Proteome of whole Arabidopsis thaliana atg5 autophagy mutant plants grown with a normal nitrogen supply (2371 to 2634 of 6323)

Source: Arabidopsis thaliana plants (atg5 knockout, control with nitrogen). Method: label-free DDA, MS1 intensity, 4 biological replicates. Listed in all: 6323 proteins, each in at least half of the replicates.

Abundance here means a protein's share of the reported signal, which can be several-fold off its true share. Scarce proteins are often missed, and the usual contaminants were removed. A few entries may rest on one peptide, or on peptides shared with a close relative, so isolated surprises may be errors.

gene	accession	protein name	amount (ppm)
At2g25310	AT2G25310	ER membrane protein complex subunit-like protein (DUF2012)	32
GSTU7	Q9ZW24	Glutathione S-transferase U7	32
FIP1	Q9SE96	GEM-like protein 1	31
BPG2	Q8W4I6	GTP-binding protein BRASSINAZOLE INSENSITIVE PALE GREEN 2, chloroplastic	31
SOQ1	Q8VZ10	Protein SUPPRESSOR OF QUENCHING 1, chloroplastic	31
psbF	P62095	Cytochrome b559 subunit beta	31
URH2	Q8LAC4	Probable uridine nucleosidase 2	31
At1g07440	P0DKI3	Tropinone reductase homolog At1g07440	31
TRS130	F4K0C4	Trafficking protein particle complex II-specific subunit 130 homolog	31
At1g69250	AT1G69250	Uncharacterized protein	31
At3g28460	AT3G28460	Methyltransferase	31
At2g30620	P26569	Histone H1.2	31
CYSD2	Q9SXS7	Bifunctional L-3-cyanoalanine synthase/cysteine synthase D2	31
PAB	Q94JY0	Protein IN CHLOROPLAST ATPASE BIOGENESIS, chloroplastic	31
At3g09350	AT3G09350	Fes1A	31
UPF1	Q9FJR0	Regulator of nonsense transcripts 1 homolog	31
At4g34920	AT4G34920	Phosphatidylinositol-specific phospholipase C X domain-containing protein	31
At4g31490	Q9SV20	Coatomer subunit beta-2	31
IYO	Q8GYU3	Transcriptional elongation regulator MINIYO	31
BIO2	P54967	Biotin synthase, mitochondrial	31
RAD23B	Q84L33	Ubiquitin receptor RAD23b	31
CCT6B	Q8L7N0	T-complex protein 1 subunit zeta 2	31
RH6	Q94BV4	DEAD-box ATP-dependent RNA helicase 6	31
SCPL8	Q8RUW5	Serine carboxypeptidase-like 8	31
BGAL6	Q9FFN4	Beta-galactosidase 6	31
UGT87A2	O64733	UDP-glycosyltransferase 87A2	31
At4g32285	Q8S9J8	Probable clathrin assembly protein At4g32285	31
FLN1	Q9M394	Fructokinase-like 1, chloroplastic	31
CKL3	Q93Z18	Casein kinase 1-like protein 3	31
PME44	Q9SMY7	Probable pectinesterase/pectinesterase inhibitor 44	30
MSI4	O22607	WD-40 repeat-containing protein MSI4	30
MPK3	Q39023	Mitogen-activated protein kinase 3	30
UGT73B1	Q8VZE9	UDP-glycosyltransferase 73B1	30
PAI1	Q42440	N-(5'-phosphoribosyl)anthranilate isomerase 1, chloroplastic	30
UGD1	Q9FZE1	UDP-glucose 6-dehydrogenase 1	30
RH39	Q56X76	DEAD-box ATP-dependent RNA helicase 39	30
AAE17	F4KBF3	Probable acyl-activating enzyme 17, peroxisomal	30
At1g21080	AT1G21080	At1g21080/T22I11_9	30
At4g02340	AT4G02340	soluble epoxide hydrolase	30
RABA1E	O49513	Ras-related protein RABA1e	30
G6PD1	Q43727	Glucose-6-phosphate 1-dehydrogenase 1, chloroplastic	30
At2g30930	AT2G30930	Expressed protein	30
DEGP1	O22609	Protease Do-like 1, chloroplastic	30
BRN1	Q8LFS6	RNA-binding protein BRN1	30
PLDDELTA	Q9C5Y0	Phospholipase D delta	30
AT1G20225.1	AT1G20225.1		30
ASN3	Q9LFU1	Asparagine synthetase [glutamine-hydrolyzing] 3	30
TIM44-2	Q5XF06	Mitochondrial import inner membrane translocase subunit TIM44-2	30
CGR2	Q9M2Y6	Probable pectin methylesterase CGR2	30
VDAC4	Q9FKM2	Mitochondrial outer membrane protein porin 4	30
At1g16210	AT1G16210	Coiled-coil domain-containing protein	30
STR2	Q24JL3	Thiosulfate/3-mercaptopyruvate sulfurtransferase 2	30
BAHD1	Q9FI40	BAHD acyltransferase At5g47980	30
ASP4	P46646	Aspartate aminotransferase, cytoplasmic isozyme 2	30
SSL12	P94111	Protein STRICTOSIDINE SYNTHASE-LIKE 12	30
5FCL	Q8L539	5-formyltetrahydrofolate cyclo-ligase, mitochondrial	30
At1g78820	Q9ZVA1	EP1-like glycoprotein 1	30
At3g45770	Q8LCU7	Enoyl-[acyl-carrier-protein] reductase, mitochondrial	30
FHY	Q84MD8	Bifunctional riboflavin kinase/FMN phosphatase	30
SNX1	Q9FG38	Sorting nexin 1	30
At1g21670	AT1G21670	(thale cress) hypothetical protein	29
At5g66470	Q8VZ74	GTPase ERA-like, chloroplastic	29
At3g06610	AT3G06610	DNA-binding enhancer protein-like protein	29
TIP41L	Q8VXY4	TIP41-like protein	29
PIP2-6	Q9ZV07	Probable aquaporin PIP2-6	29
ADF4	Q9ZSK3	Actin-depolymerizing factor 4	29
RAD52-2	Q9FIJ4	DNA repair RAD52-like protein 2, chloroplastic	29
AT5G54760.3	AT5G54760.3		29
ORP3B	Q9SR33	Oxysterol-binding protein-related protein 3B	29
PRF3	Q9FE63	Profilin-3	29
At3g02650	P0C896	Small ribosomal subunit protein mS80 (rPPR6)	29
ndhO	Q9S829	NAD(P)H-quinone oxidoreductase subunit O, chloroplastic	29
At1g27530	Q9SXC8	Ubiquitin-fold modifier-conjugating enzyme 1	29
AT3G44100.1	AT3G44100.1		29
At5g15870	AT5G15870	glucan endo-1,3-beta-D-glucosidase	29
SMD3B	Q9LM92	Small nuclear ribonucleoprotein SmD3b	29
CXE16	Q8LED9	Probable carboxylesterase 16	29
At1g20050	O48962	Probable 3-beta-hydroxysteroid-Delta(8),Delta(7)-isomerase	29
At1g21850	AT1G21850	SKU5 similar 8	29
HDA5	Q8RX28	Histone deacetylase 5	29
At2g04690	AT2G04690	Pyridoxamine 5'-phosphate oxidase family protein	29
ALY2	Q8L719	THO complex subunit 4B	29
ARI7	Q84RR0	Probable E3 ubiquitin-protein ligase ARI7	29
FLN2	F4I0K2	Fructokinase-like 2, chloroplastic	29
ACH2	F4HU51	Acyl-CoA hydrolase 2	29
At5g67630	AT5G67630	Reptin, RVB2, RuvBL2, Tip49b	29
IMPA3	O04294	Importin subunit alpha-3	29
PTAC16	Q9STF2	Protein PLASTID TRANSCRIPTIONALLY ACTIVE 16, chloroplastic	29
At3g51730	AT3G51730	Pulmonary surfactant-associated protein B	29
BCHC2	F4IG73	BEACH domain-containing protein C2	29
ATG7	Q94CD5	Ubiquitin-like modifier-activating enzyme atg7	28
NRPA2	F4I366	DNA-directed RNA polymerase I subunit 2	28
At4g17260	AT4G17260	L-lactate dehydrogenase	28
MES1	Q8S8S9	Methylesterase 1	28
At5g48020	AT5G48020	2-oxoglutarate (2OG) and Fe(II)-dependent oxygenase superfamily protein	28
2ODDC23.1	Q84MB6	Homoarginine-6-hydroxylase 2-ODD-C23.1	28
PSA3	Q9M3C6	Photosystem I assembly factor PSA3, chloroplastic	28
XI-K	F4K5J1	Myosin-17	28
ND2	O05000	NADH-ubiquinone oxidoreductase chain 2	28
TUBA1	P11139	Tubulin alpha-1 chain	28
HTR4	P59169	Histone H3.3	28
AP2M	O23140	AP-2 complex subunit mu	28
MORF2	O22793	Multiple organellar RNA editing factor 2, chloroplastic	28
At5g24690	AT5G24690	Uncharacterized protein At5g24690	28
At3g04830	AT3G04830	ER membrane protein complex subunit 2	28
PGLP2	Q8GWU0	Phosphoglycolate phosphatase 2	28
ADT5	Q9FNJ8	Arogenate dehydratase 5, chloroplastic	28
DRP1E	Q9FNX5	Phragmoplastin DRP1E	28
CDI	Q9XIP8	Protein CDI	28
At3g08947	AT3G08947	ARM repeat superfamily protein	28
At5g13360	AT5G13360	Auxin-responsive GH3 family protein	28
At2g33845	AT2G33845	Expressed protein	28
At5g64430	AT5G64430	At5g64430	28
APT3	Q9SUW2	Adenine phosphoribosyltransferase 3	28
HCF101	Q6STH5	Fe-S cluster assembly factor HCF101, chloroplastic	28
AT3G61990.1	AT3G61990.1	O-MTase family 3 protein	28
petB	P56773	Cytochrome b6	28
NTR1	Q39243	Thioredoxin reductase 1, mitochondrial	28
IPK2b	Q9FLT2	Inositol polyphosphate multikinase beta	28
P4H4	Q8LAN3	Probable prolyl 4-hydroxylase 4	28
PSB27-1	Q9LR64	Photosystem II repair protein PSB27-H1, chloroplastic	28
PKP3	Q93Z53	Plastidial pyruvate kinase 3, chloroplastic	28
SUS4	Q9LXL5	Sucrose synthase 4	28
HSP90-4	O03986	Heat shock protein 90-4	28
AGD5	Q9FL69	ADP-ribosylation factor GTPase-activating protein AGD5	28
SPT6	A8MS85	Transcription elongation factor SPT6 homolog	28
BIG2	Q9LZX8	Brefeldin A-inhibited guanine nucleotide-exchange protein 2	27
CSP4	Q38896	Cold shock domain-containing protein 4	27
At5g12950	AT5G12950	Proline-tRNA ligase (DUF1680)	27
TIC32	A2RVM0	Short-chain dehydrogenase TIC 32, chloroplastic	27
GGR	Q39108	Heterodimeric geranylgeranyl pyrophosphate synthase small subunit, chloroplastic	27
At5g11810	AT5G11810	Uncharacterized protein	27
PMD2	Q9SHJ6	Peroxisomal and mitochondrial division factor 2	27
CLPD	P42762	Chaperone protein ClpD, chloroplastic	27
UGT76C5	Q9FI97	UDP-glycosyltransferase 76C5	27
At5g39080	AT5G39080	Uncharacterized protein	27
AT3G23700.1	AT3G23700.1	S1 RNA-binding ribosomal protein 1	27
EMB2731	Q9FG71	ER membrane protein complex subunit 8/9 homolog	27
WHY1	Q9M9S3	Single-stranded DNA-binding protein WHY1, chloroplastic	27
LTP2	Q9S7I3	Non-specific lipid-transfer protein 2	27
At3g25545	AT3G25545	AT3g25550/MWL2_17	27
SAR1B	Q01474	Small COPII coat GTPase SAR1B	27
ALDH3H1	Q70DU8	Aldehyde dehydrogenase family 3 member H1	27
S-ACP-DES6	Q84VY3	Stearoyl-[acyl-carrier-protein] 9-desaturase 6, chloroplastic	27
At1g80030	AT1G80030	DNA J protein A7	27
URH1	Q9SJM7	Uridine nucleosidase 1	27
GYRBM	Q94BZ7	DNA gyrase subunit B, mitochondrial	27
DIR6	Q9SUQ8	Dirigent protein 6	27
SPR1	Q9SJW3	Protein SPIRAL1	27
CYP19-2	Q9SKQ0	Peptidyl-prolyl cis-trans isomerase CYP19-2	27
UGT78D2	Q9LFJ8	Flavonol 3-O-glucosyltransferase	27
AIG2C	Q9MBH1	Protein AIG2 C	27
SCPL23	O82229	Putative serine carboxypeptidase-like 23	27
HISN7	Q6NPM8	Bifunctional phosphatase IMPL2, chloroplastic	27
At5g04420	AT5G04420	Acyl-CoA-binding domain-containing protein	27
BOLA4	Q9LF68	Protein BOLA4, chloroplastic/mitochondrial	27
At4g15545	Q93W28	Uncharacterized protein At4g15545	27
CYP71B7	Q96514	Cytochrome P450 71B7	27
At3g16670	AT3G16670	AT3g16670/MGL6_12	27
CM1	P42738	Chorismate mutase 1, chloroplastic	27
ERF1-3	P35614	Eukaryotic peptide chain release factor subunit 1-3	27
MDC12.19	Q6GKV1	Protein GET4	27
REP	Q8LLD4	Rab escort protein 1	27
AHP2	Q9ZNV8	Histidine-containing phosphotransfer protein 2	27
RS2Z33	Q8VYA5	Serine/arginine-rich splicing factor RS2Z33	27
OST1B	Q9ZUA0	Dolichyl-diphosphooligosaccharide--protein glycosyltransferase subunit 1B	27
TUBG1	P38557	Tubulin gamma-1 chain	26
At4g22380	AT4G22380	H/ACA ribonucleoprotein complex subunit 2	26
SRP9	Q9SMU7	Signal recognition particle 9 kDa protein	26
AT2G47960.1	AT2G47960.1		26
PNG1	Q9FGY9	Peptide-N(4)-(N-acetyl-beta-glucosaminyl)asparagine amidase	26
At5g44380	Q9FKV0	Berberine bridge enzyme-like 24	26
VTI11	Q9SEL6	Vesicle transport v-SNARE 11	26
SRK2D	Q39192	Serine/threonine-protein kinase SRK2D	26
BCCP2	Q9LLC1	Biotin carboxyl carrier protein of acetyl-CoA carboxylase 2, chloroplastic	26
CS26	O22682	S-sulfo-L-cysteine synthase (O-acetyl-L-serine-dependent), chloroplastic	26
At4g09620	AT4G09620	Uncharacterized protein At4g09620	26
PER44	Q93V93	Peroxidase 44	26
At4g38370	AT4G38370	Phosphoglycerate mutase family protein	26
At4g17270	Q9M0M4	Putative MO25-like protein At4g17270	26
NUDT1	Q9CA40	Nudix hydrolase 1	26
CYP71B5	O65784	Cytochrome P450 71B5	26
At1g36280	AT1G36280	Adenylosuccinate lyase	26
At5g07830	Q9FF10	Heparanase-like protein 1	26
At4g23730	AT4G23730	glucose-6-phosphate 1-epimerase	26
JAL10	Q8GWI7	Jacalin-related lectin 10	26
LIGB	Q949R4	Extradiol ring-cleavage dioxygenase	26
GLX2-4	Q8LDW8	Probable hydroxyacylglutathione hydrolase 2, chloroplastic	26
TIM10	Q9ZW33	Mitochondrial import inner membrane translocase subunit TIM10	26
RH47	Q8W4E1	DEAD-box ATP-dependent RNA helicase 47, mitochondrial	26
HPD	P93836	4-hydroxyphenylpyruvate dioxygenase	26
AT3G63160.1	AT3G63160.1	outer envelope protein 7.2, outer envelope protein 6	26
CYP84A1	Q42600	Cytochrome P450 84A1	26
FYPP1	Q9SX52	Phytochrome-associated serine/threonine-protein phosphatase 1	26
At1g16800	AT1G16800	P-loop containing nucleoside triphosphate hydrolases superfamily protein	26
At3g47560	AT3G47560	Alpha/beta-Hydrolases superfamily protein	26
MBF1A	Q9SJI8	Multiprotein-bridging factor 1a	26
At4g13180	AT4G13180	Uncharacterized protein	26
At1g23440	AT1G23440	(thale cress) hypothetical protein	26
GDPD5	Q9C907	Glycerophosphodiester phosphodiesterase GDPD5	26
ARL8A	Q8VY57	ADP-ribosylation factor-like protein 8a	26
KIN2	P31169	Stress-induced protein KIN2	26
LYM1	Q93ZH0	LysM domain-containing GPI-anchored protein 1	26
Y14	F4I9J7	RNA-binding protein Y14	26
RGTA1	Q8VYB7	Geranylgeranyl transferase type-2 subunit alpha 1	26
NAA25	F4KEY9	N-terminal acetyltransferase B complex auxiliary subunit NAA25	26
At4g30220	Q9SUM2	Probable small nuclear ribonucleoprotein F	26
SR34	O22315	Serine/arginine-rich-splicing factor SR34	26
At4g39820	AT4G39820	Uncharacterized protein At4g39820	26
PSD	Q7PC79	Exportin-T	25
TRZ2	Q8L633	tRNase Z TRZ2, chloroplastic	25
GASA14	Q9LFR3	Gibberellin-regulated protein 14	25
TPLATE	F4J8D3	Protein TPLATE	25
DAPB1	O80574	4-hydroxy-tetrahydrodipicolinate reductase 1, chloroplastic	25
TH2	F4KFT7	Bifunctional TH2 protein, mitochondrial	25
ISPD	P69834	2-C-methyl-D-erythritol 4-phosphate cytidylyltransferase, chloroplastic	25
AT5G46020.1	AT5G46020.1	MUtant, Snc1-Enhancing, 7	25
At3g05600	AT3G05600	Epoxide hydrolase 1	25
At1g23180	AT1G23180	ARM repeat superfamily protein	25
CUTA	P93009	Protein CutA, chloroplastic	25
At4g00231	AT4G00231	maternal effect embryo arrest 50	25
At2g34970	AT2G34970	Translation initiation factor eIF2B subunit epsilon	25
BCE2	Q9M7Z1	Lipoamide acyltransferase component of branched-chain alpha-keto acid dehydrogenase complex, mitochondrial	25
OEP64	Q9LVH5	Outer envelope protein 64, chloroplastic	25
TFCB	Q67Z52	Tubulin-folding cofactor B	25
At2g01190	AT2G01190	PIGMENT DEFECTIVE 331	25
FH	Q9ZR07	Frataxin, mitochondrial	25
CDC5	P92948	Cell division cycle 5-like protein	25
ADF10	Q9LQ81	Actin-depolymerizing factor 10	25
At3g10405	AT3G10405	At3g10405	25
STT3B	Q9FX21	Dolichyl-diphosphooligosaccharide--protein glycosyltransferase subunit STT3B	25
UBC7	Q42540	Ubiquitin-conjugating enzyme E2 7	25
SYP71	Q9SF29	Syntaxin-71	25
At5g22670	Q9FNJ4	Putative F-box/FBD/LRR-repeat protein At5g22670	25
At1g35420	AT1G35420	Carboxymethylenebutenolidase homolog	25
At2g18990	O64628	Thioredoxin domain-containing protein 9 homolog	24
At5g11340	AT5G11340	N-terminal acetyltransferase 50	24
IPS1	P42801	Inositol-3-phosphate synthase isozyme 1	24
SKP1B	Q9FHW7	SKP1-like protein 1B	24
At1g79010	Q42599	NADH dehydrogenase [ubiquinone] iron-sulfur protein 8-A, mitochondrial	24
At4g26910	Q8H107	Dihydrolipoyllysine-residue succinyltransferase component of 2-oxoglutarate dehydrogenase complex 2, mitochondrial	24
NFD5	Q8LEZ4	Small ribosomal subunit protein mS77 (rPPR2)	24
RANBP1C	P92985	Ran-binding protein 1 homolog c	24
CIA1	O80990	Protein CIA1	24
At5g25070	AT5G25070	Neurofilament light protein	24
KAT5	Q570C8	3-ketoacyl-CoA thiolase 5, peroxisomal	24
At4g11175	O82499	Translation initiation factor IF-1, chloroplastic	24
At3g20800	AT3G20800	Cell differentiation protein RCD1 homolog	24
At5g58090	Q93Z08	Glucan endo-1,3-beta-glucosidase 6	24
At1g27330	AT1G27330	(thale cress) hypothetical protein	24
VPS11	Q9SJ40	Vacuolar protein-sorting-associated protein 11 homolog	24
PAS1	Q7DMA9	Peptidyl-prolyl cis-trans isomerase PASTICCINO1	24
SPT16	O82491	FACT complex subunit SPT16	24
At1g71950	AT1G71950	Subtilisin Propeptide-Like Inhibitor 1	24
EMB514	Q8L557	Protein EMBRYO DEFECTIVE 514	24
ILR1	P54968	IAA-amino acid hydrolase ILR1	24
GUN4	Q9LX31	Tetrapyrrole-binding protein, chloroplastic	24
MFDX1	Q9M0V0	Adrenodoxin-like protein 1, mitochondrial	24
PCBER1	Q9T030	Phenylcoumaran benzylic ether reductase 1	24
GSTL2	Q9M2W2	Glutathione S-transferase L2, chloroplastic	24
PAS2	Q8VZB2	Very-long-chain (3R)-3-hydroxyacyl-CoA dehydratase PASTICCINO 2	24
At4g00950	Q9M160	Uncharacterized protein At4g00950	24
NCBP	Q9FK59	Eukaryotic translation initiation factor NCBP	24
OTU1	Q8LG98	OVARIAN TUMOR DOMAIN-containing deubiquitinating enzyme 1	24